# Nonsense-mediated mRNA decay protein 3 (UPF3) in Saccharomyces cerevisiae [P48412]

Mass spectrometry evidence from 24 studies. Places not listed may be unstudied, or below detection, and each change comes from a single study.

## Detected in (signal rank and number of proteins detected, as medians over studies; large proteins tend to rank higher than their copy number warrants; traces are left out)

- cultured cells  rank 2000 of 3500 (16 studies, middle half 2000 to 2300)

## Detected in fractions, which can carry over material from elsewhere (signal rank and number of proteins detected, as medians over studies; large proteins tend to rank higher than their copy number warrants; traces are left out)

- cultured cells, carbonate-washed membranes  rank 530 of 2900 (1 study)
- cultured cells, chromatin  rank 660 of 4000 (1 study)

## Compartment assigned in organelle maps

- cytosol (UniProt gives nucleus)  yeast cells

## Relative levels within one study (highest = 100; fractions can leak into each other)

- fractions of cultured cells: carbonate-washed membranes 100, crude membranes 50, ER membranes, Rtn1 immunoisolation 42, whole 25

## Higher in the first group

- Saccharomyces cerevisiae anchor-away strain cells; 42 °C for 30 min vs 25 °C, Hsf1-depleted Msn2/4-deleted cells: 2.3-fold (n=3)

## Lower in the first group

- clarified lysate of Saccharomyces cerevisiae BY4742 cells from log-phase culture; desiccated and rehydrated soluble fraction vs total lysate: 1.8-fold (n=3)

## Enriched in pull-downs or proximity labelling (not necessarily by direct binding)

- anti-HA pull-downs from Saccharomyces cerevisiae cell lysates; HA-PUB1 WT pull-down vs background control pull-down: 3.6-fold (n=5)
- anti-FLAG pull-downs from Saccharomyces cerevisiae cells; FLAG-tagged Jlp2 pull-down vs HA-tagged Jlp2 control: 8.7-fold (n=4)
- streptavidin pull-downs of desthiobiotin-labeled proteins from Saccharomyces cerevisiae cells; DestniID-Odc1 proximity labeling vs empty-vector control: quantified only in DestniID-Odc1 (n=3)

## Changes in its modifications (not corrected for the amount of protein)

- S321 phosphorylation (P48412): Saccharomyces cerevisiae cells grown in SD medium; 8 days of starvation vs exponential growth, both untreated: quantified only in day 8 untreated (n=3)
- S55 phosphorylation (P48412): Saccharomyces cerevisiae wild-type cells grown in synthetic dextrose complete medium; nitrogen starvation vs exponential growth, wild type: 3.4-fold higher (n=6)